**EGF containing fibulin extracellular matrix protein 1 (EFEMP1), Sus scrofa [A0A287AP71]**

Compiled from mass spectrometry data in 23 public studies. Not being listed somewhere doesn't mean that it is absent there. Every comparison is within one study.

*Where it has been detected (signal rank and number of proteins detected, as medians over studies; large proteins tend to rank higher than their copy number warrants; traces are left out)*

- cerebrospinal fluid; #130 of 740 (1 study)
- blood plasma; #180 of 1000 (1 study)
- granulosa cells; #420 of 3100 (1 study)
- breast; #500 of 2200 (1 study)
- lung lower lobe; #630 of 3200 (1 study)
- vocal fold; #500 of 1600 (1 study)
- lung upper lobe; #710 of 2900 (1 study)
- lung; #1000 of 4600 (1 study)
- right atrium; #1200 of 5200 (1 study)
- lung; #1200 of 4200 (2 studies, 850 to 1500)
- left atrium; #1400 of 5200 (1 study)
- small intestine submucosa; #710 of 1300 (1 study)
- heart; #1100 of 2400 (1 study)
- longissimus dorsi muscle; #1700 of 5100 (1 study)
- fermented sausage (Sus scrofa with Lactococcus lactis); #1100 of 1900 (1 study)
- right ventricle; #1900 of 5000 (1 study)
- skeletal muscle; #1600 of 3000 (1 study)
- left ventricle; #2000 of 5000 (1 study)
- anterior pituitary cells; #2400 of 6400 (1 study)
- pancreas; #3200 of 6500 (2 studies, 3000 to 3400)
- liver; #3600 of 5600 (1 study)
- pituitary gland; #4000 of 6400 (1 study)

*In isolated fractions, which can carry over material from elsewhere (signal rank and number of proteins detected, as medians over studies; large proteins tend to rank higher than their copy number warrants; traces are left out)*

- stomach, decellularized extracellular matrix; #95 of 660 (1 study)
- blood plasma, depleted of abundant proteins; #190 of 1100 (1 study)
- heart, extracellular matrix; #130 of 530 (1 study)
- breast, decellularized extracellular matrix; #220 of 1300 (1 study)
- small intestine, decellularized extracellular matrix; #210 of 730 (1 study)

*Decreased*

- antioxidant supplementation vs none, both on mycotoxin-contaminated diet, in cytosolic fraction of kidney from weaned piglets: 1.7x (n=4)
- 6 months vs 0 months old, small-body Lijiang pigs, in longissimus dorsi muscle of small-body Lijiang pigs: 2.2x (n=3)
- adult pig vs piglet source tissue, in decellularized stomach extracellular matrix from pigs: 2.4x (n=3)